Title: LIM and SH3 domain protein 1 (LASP1) in Homo sapiens (entries 1 to 281 of 1405)

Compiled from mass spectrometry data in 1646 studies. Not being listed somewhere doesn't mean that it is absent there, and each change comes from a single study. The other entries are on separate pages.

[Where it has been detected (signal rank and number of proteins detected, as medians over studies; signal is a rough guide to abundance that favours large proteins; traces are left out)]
microglia	rank 52 of 7200 (1 study)
A549-ACE2 cells (Homo sapiens with Severe acute respiratory syndrome-related coronavirus)	rank 65 of 5700 (1 study)
BT-474 cells	rank 78 of 5800 (4 studies, 12 to 370)
spleen	rank 60 of 3200 (1 study)
intestine	rank 52 of 2400 (2 studies, 30 to 73)
SKOV3-IP1 cells	rank 88 of 6300 (1 study)
bone marrow mesenchymal stromal cells	rank 80 of 4800 (2 studies, 70 to 89)
IMR-90 cells	rank 110 of 7500 (1 study)
SCC61 cells	rank 73 of 3300 (1 study)
BeWo b30 cells	rank 86 of 4000 (1 study)
coronary artery smooth muscle cells	rank 88 of 3600 (2 studies, 86 to 90)
podocytes	rank 76 of 2700 (2 studies, 62 to 90)
mature monocyte-derived dendritic cells (Homo sapiens with human herpesvirus 1)	rank 93 of 3800 (1 study)
Hs68 cells	rank 53 of 1200 (1 study)
monocyte-derived mature dendritic cells (Homo sapiens with Human alphaherpesvirus 1)	rank 100 of 3900 (1 study)
Panc 10.05 cells	rank 120 of 5500 (1 study)
cytotrophoblast progenitor cells	rank 88 of 2900 (1 study)
MRC-5 cells (Homo sapiens with Simian adenovirus Y25 with Severe acute respiratory syndrome coronavirus 2)	rank 130 of 5900 (1 study)
mature monocyte-derived dendritic cells (Homo sapiens with human herpesvirus 2)	rank 100 of 3800 (1 study)
monocyte-derived mature dendritic cells (Homo sapiens with Human alphaherpesvirus 2)	rank 100 of 3900 (1 study)
Calu-3 cells (Homo sapiens with Severe acute respiratory syndrome coronavirus 2)	rank 150 of 7400 (4 studies, 60 to 640)
olfactory neuroepithelial cells	rank 95 of 2900 (1 study)
monocyte-derived mature dendritic cells	rank 110 of 3900 (1 study)
peripheral blood mononuclear cells	rank 140 of 5900 (5 studies, 93 to 1100)
fibroblasts (Homo sapiens with Murine respirovirus)	rank 150 of 7300 (1 study)
myoblasts	rank 93 of 2700 (2 studies, 57 to 130)
HFFF2 cells	rank 150 of 6700 (1 study)
KURAMOCHI cells	rank 130 of 5100 (1 study)
SNU-C5 cells	rank 160 of 8000 (1 study)
pericytes (Homo sapiens with Severe acute respiratory syndrome coronavirus 2)	rank 150 of 6500 (1 study)
colorectal adenoma	rank 140 of 5200 (2 studies, 120 to 150)
iPSC-derived astrocytes (Homo sapiens with JC polyomavirus)	rank 160 of 7600 (1 study)
foreskin fibroblasts	rank 100 of 3000 (3 studies, 46 to 710)
iPSC-derived macrophages	rank 130 of 4500 (4 studies, 61 to 620)
tumor	rank 160 of 6200 (1 study)
pericytes (Homo sapiens with Human immunodeficiency virus 1 with Severe acute respiratory syndrome coronavirus 2)	rank 160 of 6500 (1 study)
SNU-C5 cells (Homo sapiens with Escherichia coli)	rank 190 of 9100 (1 study)
B cells	rank 110 of 2900 (3 studies, 110 to 250)
RCC4 cells	rank 160 of 6300 (1 study)
myoblasts (Homo sapiens with Zika virus)	rank 120 of 3300 (1 study)
synovial fibroblasts	rank 130 of 4100 (2 studies, 71 to 200)
PANC-1 and stellate cell co-culture	rank 100 of 2200 (1 study)
bronchial epithelial cells (Homo sapiens with Severe acute respiratory syndrome coronavirus 2)	rank 160 of 5400 (1 study)
BJ-5ta cells	rank 170 of 6400 (1 study)
liver metastasis	rank 180 of 7000 (1 study)
umbilical cord blood	rank 100 of 2200 (1 study)
CD8+ T cell clones	rank 120 of 2800 (1 study)
intrahepatic cholangiocarcinoma cell lines	rank 110 of 2700 (1 study)
LM2 cells	rank 190 of 7400 (1 study)
JSQ-3 cells	rank 130 of 3300 (1 study)
iPSC-derived myoblasts	rank 170 of 5700 (1 study)
HFF-1 cells (Homo sapiens with Monkeypox virus)	rank 120 of 3000 (1 study)
bronchial epithelial cells (Homo sapiens with Severe acute respiratory syndrome-related coronavirus)	rank 170 of 5400 (1 study)
testicular peritubular cells	rank 120 of 2600 (2 studies, 97 to 140)
gingival fibroblasts (Homo sapiens with Human alphaherpesvirus 1)	rank 170 of 5200 (1 study)
colon goblet cells	rank 190 of 6800 (1 study)
SW480 cells	rank 190 of 6500 (9 studies, middle half 180 to 330)
endothelial colony forming cells	rank 220 of 8300 (1 study)
CD3+ T cells	rank 130 of 3100 (1 study)
EA.hy926 cells	rank 210 of 7900 (2 studies, 190 to 230)
iPSC-derived microglia	rank 160 of 4800 (4 studies, 160 to 580)
intestinal organoid monolayers (Homo sapiens with microbial community)	rank 190 of 6300 (1 study)
mature monocyte-derived dendritic cells	rank 150 of 3800 (1 study)
OE33 cells	rank 170 of 4600 (2 studies, 74 to 260)
SK-OV-3 cells	rank 140 of 3400 (6 studies, 72 to 580)
SNU-387 cells	rank 200 of 6300 (2 studies, 160 to 240)
nasal epithelium ALI culture	rank 160 of 4300 (1 study)
bone marrow mesenchymal progenitor cells	rank 150 of 3500 (1 study)
LX-2 cells	rank 220 of 7300 (2 studies, 150 to 280)
cardiac endothelial cells	rank 230 of 8400 (1 study)
blood outgrowth endothelial cells	rank 230 of 8300 (1 study)
pancreatic neuroendocrine neoplasm	rank 220 of 7000 (1 study)
placental villi	rank 150 of 3200 (1 study)
HFF-1 cells	rank 180 of 4700 (4 studies, 88 to 300)
aortic smooth muscle cells	rank 190 of 5300 (1 study)
metastatic tumor	rank 120 of 2100 (1 study)
CFPAC-1 cells	rank 120 of 2200 (2 studies, 88 to 160)
dermal fibroblasts	rank 190 of 5300 (10 studies, middle half 130 to 380)
skin dermal-epidermal junction	rank 80 of 920 (1 study)
placental villi (Homo sapiens with Zika virus)	rank 150 of 3200 (1 study)
THP-1 macrophages	rank 150 of 3200 (11 studies, middle half 120 to 290)
chronic lymphocytic leukemia cells	rank 170 of 3800 (3 studies, 110 to 420)
MCF7 and T47D cells	rank 230 of 7400 (1 study)
trophectoderm-like cells	rank 250 of 8600 (1 study)
cholangiocytes	rank 240 of 7500 (1 study)
JHOC-5 cells	rank 230 of 6900 (2 studies, 130 to 330)
Calu-3 cells	rank 240 of 7400 (2 studies, 58 to 420)
blood neutrophils	rank 170 of 3800 (9 studies, middle half 160 to 480)
mesangial cells	rank 230 of 6800 (1 study)
terminal ileum	rank 110 of 1500 (1 study)
nasal epithelium ALI culture (Homo sapiens with Severe acute respiratory syndrome coronavirus 2)	rank 180 of 4300 (1 study)
lung endothelial cells	rank 260 of 8500 (1 study)
kidney tubules	rank 200 of 5000 (1 study)
lymphoma cell lines	rank 270 of 9100 (1 study)
KGN cells	rank 180 of 4100 (3 studies, 150 to 220)
SNU-423 cells	rank 230 of 6600 (1 study)
EBC-1 cells	rank 200 of 5000 (2 studies, 200 to 210)
liver endothelial cells	rank 260 of 8400 (1 study)
A549 cells	rank 230 of 6200 (32 studies, middle half 170 to 330)
regulatory T cells	rank 160 of 3100 (1 study)
monocytes	rank 160 of 2900 (4 studies, 120 to 350)
hTERT-BJ-5ta fibroblasts	rank 140 of 2300 (1 study)
kidney endothelial cells	rank 270 of 8500 (1 study)
conventional CD4+ T cells	rank 160 of 3000 (1 study)
1BR3-hTERT cells	rank 250 of 7400 (1 study)
NCI-H2030 cells	rank 220 of 5600 (2 studies, 220 to 230)
luminal progenitor cells	rank 230 of 5800 (1 study)
cardiac fibroblasts	rank 170 of 3200 (2 studies, 48 to 290)
IGROV1 cells	rank 220 of 5200 (1 study)
HFFF-TERT fibroblasts	rank 250 of 6900 (2 studies, 100 to 400)
skin fibroblasts	rank 190 of 3800 (9 studies, middle half 180 to 280)
platelets	rank 170 of 3100 (7 studies, 36 to 1100)
HFFF-TERT fibroblasts (Homo sapiens with Vaccinia virus)	rank 260 of 6900 (2 studies, 88 to 430)
endometrial stromal cells	rank 110 of 1300 (1 study)
NT2 cells	rank 240 of 6100 (2 studies, 210 to 280)
melanoma tumor	rank 160 of 2700 (1 study)
lung tumor	rank 210 of 4700 (5 studies, 160 to 2000)
BEAS-2B cells	rank 220 of 5100 (2 studies, 190 to 260)
blood platelets	rank 160 of 2600 (4 studies, 81 to 350)
pancreatic tumor	rank 230 of 5100 (4 studies, 70 to 660)
leukemic stem/progenitor cells	rank 280 of 7800 (1 study)
OVCAR-3 cells	rank 270 of 7300 (3 studies, 270 to 1900)
HLE-B3 cells	rank 220 of 4600 (1 study)
SW1990 cells	rank 280 of 7000 (1 study)
Huh7 cells (Homo sapiens with Zika virus)	rank 140 of 1800 (1 study)
Huh7 cells	rank 270 of 6500 (14 studies, middle half 160 to 560)
bone marrow stromal cells	rank 180 of 2800 (2 studies, 61 to 290)
monocyte-derived macrophages	rank 190 of 3400 (11 studies, middle half 140 to 340)
metastatic pancreatic ductal adenocarcinoma tumor	rank 280 of 7000 (1 study)
brain endothelial cells	rank 310 of 8500 (1 study)
motor cortex	rank 180 of 3000 (1 study)
dermal lymphatic endothelial cells	rank 230 of 4600 (1 study)
A549 cells (Homo sapiens with Severe acute respiratory syndrome coronavirus 2)	rank 210 of 4100 (4 studies, 110 to 300)
pancreatic β-like cell spheroids	rank 160 of 2400 (1 study)
femoral artery	rank 200 of 3600 (1 study)
fibroblasts (Homo sapiens with human cytomegalovirus)	rank 280 of 6600 (1 study)
A549 cells (Homo sapiens with Influenza B virus)	rank 250 of 5300 (1 study)
AC16 cells	rank 270 of 6500 (2 studies, 240 to 300)
iPSC-derived dopaminergic neurons	rank 320 of 8800 (1 study)
aortic endothelial cells	rank 270 of 6100 (2 studies, 250 to 290)
Huh7 cells (Homo sapiens with Poliovirus)	rank 150 of 1800 (1 study)
iPSC-derived midbrain dopaminergic neurons	rank 290 of 6800 (2 studies, 240 to 330)
infrarenal aorta	rank 170 of 2300 (1 study)
MDA-MB-231 cells	rank 220 of 4100 (40 studies, middle half 140 to 350)
LPS141 cells	rank 280 of 6600 (1 study)
ABC-1 cells	rank 200 of 3300 (1 study)
pancreatic stroma	rank 160 of 2000 (1 study)
PSN1 cells	rank 330 of 8900 (1 study)
LNCaP AI cells	rank 290 of 6700 (1 study)
HCA2 fibroblasts	rank 160 of 2000 (1 study)
osteoblasts	rank 300 of 7100 (1 study)
TIG-3 cells	rank 290 of 6700 (1 study)
neutrophils	rank 190 of 2900 (5 studies, 87 to 450)
ascending colon	rank 170 of 2300 (1 study)
ileal surface epithelium	rank 120 of 1100 (1 study)
NCI-H1650 cells	rank 210 of 3300 (1 study)
fibroblasts	rank 280 of 5700 (6 studies, 160 to 940)
HaCaT cells (Homo sapiens with Human alphaherpesvirus 1)	rank 280 of 5800 (1 study)
MFM223 and MDA-MB-231 cells	rank 310 of 6900 (1 study)
BLM cells	rank 330 of 7700 (1 study)
thoracic aorta	rank 310 of 6800 (1 study)
RMG-1 cells	rank 190 of 2500 (1 study)
low-grade serous ovarian carcinoma cell lines	rank 280 of 5500 (1 study)
NIH:OVCAR-3 cells	rank 270 of 4900 (1 study)
HCC38 cells	rank 120 of 960 (1 study)
CD34+ hematopoietic stem/progenitor cells	rank 320 of 7000 (1 study)
transplanted colon organoids	rank 260 of 4700 (1 study)
glomeruli	rank 130 of 1200 (4 studies, 99 to 180)
SK-N-SH cells (Homo sapiens with Severe acute respiratory syndrome coronavirus 2)	rank 260 of 4600 (1 study)
SCC13 cells	rank 260 of 4400 (1 study)
head and neck squamous cell carcinoma tumor	rank 370 of 9200 (1 study)
HGEK-16 gingival keratinocytes (Homo sapiens with Aggregatibacter aphrophilus with Aggregatibacter actinomycetemcomitans)	rank 220 of 3300 (1 study)
A431 cells	rank 310 of 6200 (4 studies, 110 to 620)
pericytes	rank 320 of 6500 (1 study)
lentoid bodies	rank 360 of 8700 (1 study)
choroid plexus organoids	rank 310 of 6300 (1 study)
CD8+ T cells	rank 190 of 2400 (4 studies, 73 to 600)
OE19 cells	rank 220 of 3200 (1 study)
menstrual blood-derived mesenchymal stem cells	rank 140 of 1300 (1 study)
HGEK-16 gingival keratinocytes	rank 220 of 3100 (1 study)
mobilized peripheral blood CD34+ cells	rank 360 of 8300 (1 study)
epithelium overlying fibroblastic foci	rank 200 of 2500 (1 study)
proximal colon	rank 160 of 1600 (1 study)
HGEK-16 gingival keratinocytes (Homo sapiens with Aggregatibacter aphrophilus)	rank 230 of 3300 (1 study)
colon organoids	rank 230 of 3300 (3 studies, 210 to 850)
distal colon	rank 160 of 1600 (1 study)
OECM-1 cells	rank 330 of 6700 (1 study)
A549 cells (Homo sapiens with Simian adenovirus Y25 with Severe acute respiratory syndrome coronavirus 2)	rank 320 of 6400 (1 study)
circulating osteoprogenitor cells	rank 220 of 2900 (1 study)
LS1034 cells	rank 360 of 7900 (1 study)
A549-ACE2 cells (Homo sapiens with Severe acute respiratory syndrome coronavirus 2)	rank 310 of 5700 (3 studies, 69 to 800)
H226 cells	rank 230 of 3100 (1 study)
U251 cells	rank 300 of 5400 (3 studies, 220 to 630)
HT-29 cells	rank 350 of 7100 (6 studies, 120 to 590)
memory T cells	rank 310 of 5500 (1 study)
HPNE cells	rank 210 of 2600 (2 studies, 91 to 340)
LGG275 astrocytoma cells	rank 300 of 5300 (1 study)
AC16 cells (Homo sapiens with Severe acute respiratory syndrome coronavirus 2)	rank 280 of 4400 (1 study)
HMEC-1 cells	rank 240 of 3300 (1 study)
dental pulp stem cells	rank 280 of 4400 (1 study)
small intestine epithelium	rank 130 of 890 (1 study)
astrocytes	rank 270 of 4000 (3 studies, 220 to 440)
astrocytes (Homo sapiens with Severe acute respiratory syndrome coronavirus 2)	rank 320 of 5600 (1 study)
ovarian tumor	rank 360 of 7300 (3 studies, 240 to 380)
medulla-derived Silk-Ovarioids	rank 100 of 580 (1 study)
KM12C cells	rank 360 of 6800 (1 study)
cortex-derived Silk-Ovarioids	rank 100 of 580 (1 study)
H441 cells	rank 380 of 7600 (3 studies, 340 to 540)
Capan-2 cells	rank 210 of 2400 (3 studies, 200 to 340)
adipose-derived stem cells	rank 240 of 3100 (1 study)
carotid atherosclerotic plaque	rank 240 of 3000 (2 studies, 220 to 260)
chorionic villus	rank 110 of 680 (1 study)
KM12SM cells	rank 360 of 6700 (1 study)
naive B cells	rank 250 of 3300 (2 studies, 120 to 380)
UMRC-2 cells	rank 210 of 2400 (1 study)
LP-1 cells	rank 390 of 8100 (1 study)
mesenchymal stem cells	rank 300 of 4800 (4 studies, 120 to 560)
WM-266-4 cells	rank 220 of 2500 (1 study)
valve interstitial cells	rank 380 of 7600 (1 study)
colon	rank 290 of 4300 (9 studies, middle half 200 to 510)
thymus	rank 250 of 3100 (1 study)
naive T cells	rank 330 of 5400 (1 study)
HaCaT cells	rank 210 of 2200 (10 studies, middle half 140 to 250)
induced hepatocytes	rank 340 of 5900 (1 study)
CaOV3 cells	rank 320 of 5000 (1 study)
ARPE-19 cells	rank 370 of 6600 (2 studies, 220 to 520)
A549 cells (Homo sapiens with Influenza A virus)	rank 380 of 7100 (4 studies, 250 to 480)
DU145 cells	rank 360 of 6200 (2 studies, 330 to 390)
hippocampal graft (Homo sapiens with Mus musculus)	rank 400 of 7600 (1 study)
A375R cells	rank 340 of 5600 (1 study)
SK-MEL-147 cells	rank 410 of 8000 (1 study)
jejunal enterocytes	rank 360 of 6200 (1 study)
EGI-1 cells	rank 350 of 5800 (1 study)
HGEK-16 gingival keratinocytes (Homo sapiens with Aggregatibacter actinomycetemcomitans)	rank 260 of 3300 (1 study)
iPSC-derived endothelial cells	rank 380 of 6700 (1 study)
aortic valve	rank 280 of 3800 (1 study)
NCI-H1975 cells	rank 340 of 5500 (2 studies, 310 to 380)
exocrine pancreas parenchyma	rank 230 of 2500 (1 study)
HK-2 cells (Homo sapiens with Severe acute respiratory syndrome coronavirus 2)	rank 310 of 4300 (1 study)
A549 cells (Homo sapiens with Human adenovirus C serotype 5)	rank 350 of 5600 (1 study)
iPSC-derived cardiomyocyte differentiation culture	rank 310 of 4400 (1 study)
MRC-5 cells	rank 280 of 3500 (3 studies, 110 to 290)
PL45 cells	rank 240 of 2500 (1 study)
OVSAHO cells	rank 330 of 5000 (1 study)
lung microvascular endothelial cells	rank 320 of 4600 (1 study)
melanoma	rank 410 of 7300 (3 studies, 350 to 650)
HFFF-TERT fibroblasts (Homo sapiens with Human betaherpesvirus 5)	rank 400 of 7000 (2 studies, 200 to 600)
tumor interstitial fluid	rank 230 of 2200 (1 study)
GAMG cells	rank 400 of 7000 (2 studies)
hepatic stellate cells	rank 380 of 6400 (1 study)
A-498 cells	rank 350 of 5300 (2 studies)
dorsolateral prefrontal cortex	rank 260 of 2800 (1 study)
SQ20B cells	rank 280 of 3200 (1 study)
pancreatic cancer cell lines	rank 290 of 3500 (1 study)
HUVEC	rank 380 of 6000 (7 studies, 200 to 920)
HCT-15 cells	rank 380 of 5900 (2 studies, 170 to 590)
T2 cells	rank 340 of 4700 (1 study)
keratinocytes	rank 320 of 4100 (6 studies, 200 to 440)
THP-1 cells (Homo sapiens with Mycobacterium marinum)	rank 270 of 3100 (1 study)
colorectal tumor	rank 320 of 4000 (5 studies, 190 to 810)
HEK293A cells	rank 330 of 4400 (1 study)
brown adipocytes	rank 280 of 3100 (1 study)
fibroblastic foci	rank 220 of 2000 (2 studies, 140 to 310)
PNT1A cells	rank 360 of 5300 (1 study)
HT-1080 cells	rank 360 of 5000 (5 studies, 180 to 900)
honeycomb cyst airway	rank 300 of 3500 (1 study)
dermal microvascular endothelial cells	rank 410 of 6700 (2 studies, 290 to 540)
lung	rank 280 of 3100 (11 studies, middle half 230 to 480)
A431/CCKBR cells	rank 300 of 3500 (1 study)
glomerulus	rank 210 of 1600 (6 studies, 110 to 280)
maternal-fetal contact region	rank 180 of 1200 (1 study)
meibomian gland carcinoma cells	rank 310 of 3800 (1 study)
duodenum	rank 190 of 1300 (2 studies, 180 to 190)
CD4+ T cells	rank 270 of 2700 (5 studies, 94 to 1500)
lymph node perfusate	rank 200 of 1500 (1 study)
LN-18 cells	rank 250 of 2300 (1 study)
frontal lobe	rank 280 of 3000 (1 study)
LS180 cells	rank 550 of 11000 (1 study)
bronchial epithelial cells	rank 320 of 3700 (3 studies, 160 to 630)
umbilical vein endothelial cells	rank 340 of 4100 (6 studies, 170 to 720)
triple-negative breast cancer cells	rank 250 of 2300 (1 study)